== Rho GTPase-activating protein 39 (Arhgap39), Rattus norvegicus [F1LR18] ==

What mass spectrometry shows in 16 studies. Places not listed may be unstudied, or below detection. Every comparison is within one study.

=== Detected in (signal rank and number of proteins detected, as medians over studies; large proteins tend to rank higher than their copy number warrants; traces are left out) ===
  frontal cortex | no. 1300 of 6700 (1 study)
  hippocampus | no. 1800 of 5200 (6 studies, 990 to 3200)
  cerebral cortex | no. 2300 of 3900 (1 study)
  nucleus accumbens | no. 2900 of 5900 (2 studies, 2200 to 3600)
  brain | no. 3000 of 6100 (2 studies, 2700 to 3300)
  medial prefrontal cortex | no. 2800 of 4500 (1 study)
  cortical neurons | no. 3000 of 4700 (1 study)
  medial amygdala | no. 2900 of 4500 (1 study)
  cerebellum molecular layer | no. 3400 of 5100 (1 study)
  cultured neuronal cells | no. 3800 of 6300 (1 study)
  cerebellar white matter | no. 3400 of 4900 (1 study)

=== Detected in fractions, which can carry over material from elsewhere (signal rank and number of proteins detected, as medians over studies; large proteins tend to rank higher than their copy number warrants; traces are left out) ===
  frontal cortex, synaptosomes | no. 990 of 6700 (1 study)
  hippocampus, synaptoneurosomes | no. 1100 of 3800 (1 study)

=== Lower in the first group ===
  hippocampus of 8.5-month-old male rats; NHE6 knockout vs wild type: 1.3× (n=7)